**Metabolites in untreated mouse bone marrow-derived macrophages (LC-MS, negative mode, 18 h)**

Bone marrow-derived macrophages from mice were differentiated with M-CSF and kept in culture without bacteria or LPS for 18 hours. They served as controls for macrophages fed isotope-labelled E. coli. Polar metabolites and free fatty acids were extracted from cell pellets and profiled by reversed-phase LC-MS in negative ion mode.

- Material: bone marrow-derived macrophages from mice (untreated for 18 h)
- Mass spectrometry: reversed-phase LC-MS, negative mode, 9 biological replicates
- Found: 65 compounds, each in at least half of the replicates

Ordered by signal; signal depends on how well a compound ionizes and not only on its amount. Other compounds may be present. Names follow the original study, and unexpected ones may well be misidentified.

| Rank | Compound | Detected in |
| --- | --- | --- |
| 1 | Phosphate | 9/9 |
| 2 | Taurine | 9/9 |
| 3 | Glutathione | 9/9 |
| 4 | Itaconic acid | 9/9 |
| 5 | Pyrophosphate | 9/9 |
| 6 | Palmitic acid | 9/9 |
| 7 | Lactic acid | 9/9 |
| 8 | N-Acetylneuraminic acid | 9/9 |
| 9 | Phosphoethanolamine | 9/9 |
| 10 | Malic acid | 9/9 |
| 11 | Inosine | 9/9 |
| 12 | Stearic acid | 9/9 |
| 13 | AMP | 9/9 |
| 14 | Ribose 1-phosphate | 9/9 |
| 15 | Nonanoic acid | 9/9 |
| 16 | Xanthine | 9/9 |
| 17 | UMP | 9/9 |
| 18 | IMP | 9/9 |
| 19 | FA 18:1 | 9/9 |
| 20 | Decanoic acid | 9/9 |
| 21 | 2-Hydroxyglutaric acid or Citramalic acid | 9/9 |
| 22 | Arachidonic acid | 9/9 |
| 23 | Myristic acid | 9/9 |
| 24 | GMP | 9/9 |
| 25 | Citric acid | 9/9 |
| 26 | Ascorbic acid | 9/9 |
| 27 | Glucose | 9/9 |
| 28 | ADP-ribose | 9/9 |
| 29 | Octanoic acid | 9/9 |
| 30 | IDP | 9/9 |
| 31 | 2-Phosphoglyceric acid or 3-Phosphoglyceric acid | 9/9 |
| 32 | Heptanoic acid | 9/9 |
| 33 | Pyruvic acid | 9/9 |
| 34 | FA 16:1 | 9/9 |
| 35 | Docosahexaenoic acid | 9/9 |
| 36 | UDP-N-acetylglucosamine | 9/9 |
| 37 | UDP-glucose | 9/9 |
| 38 | 5,6-Dihydrouracil | 9/9 |
| 39 | EPA | 9/9 |
| 40 | Fumaric acid | 9/9 |
| 41 | Nicotinic acid mononucleotide | 9/9 |
| 42 | Mannitol or Sorbitol | 9/9 |
| 43 | CMP-N-acetylneuraminic acid | 9/9 |
| 44 | Uric acid | 9/9 |
| 45 | Glycerol 3-phosphate | 9/9 |
| 46 | Glyceraldehyde 3-phosphate or Dihydroxyacetone phosphate | 9/9 |
| 47 | 5,6-Dihydrothymine | 9/9 |
| 48 | Linoleic acid | 9/9 |
| 49 | Ribose | 9/9 |
| 50 | 2-Oxoglutaric acid | 9/9 |
| 51 | 3-Phosphonooxypyruvic acid | 9/9 |
| 52 | Phosphocreatine | 9/9 |
| 53 | Sedoheptulose 1-phosphate or Sedoheptulose 7-phosphate | 9/9 |
| 54 | Glucosamine 1-phosphate | 9/9 |
| 55 | Allantoin | 9/9 |
| 56 | Maltose | 9/9 |
| 57 | FA 14:1 | 9/9 |
| 58 | Dehydroascorbic acid | 9/9 |
| 59 | N-Methylethanolamine phosphate | 9/9 |
| 60 | Oxaloacetic acid | 9/9 |
| 61 | Arabitol | 9/9 |
| 62 | 6-Phosphogluconolactone | 7/9 |
| 63 | Argininosuccinic acid | 8/9 |
| 64 | 6-Phosphogluconic acid | 7/9 |
| 65 | alpha-Linolenic acid | 8/9 |

After inorganic phosphate, taurine and glutathione are among the strongest signals, in line with the antioxidant pools of cultured macrophages. Itaconate, the immunometabolite made by Irg1/ACOD1 from cis-aconitate, ranks high even without stimulation. Free fatty acids such as palmitic and stearic acid also feature prominently.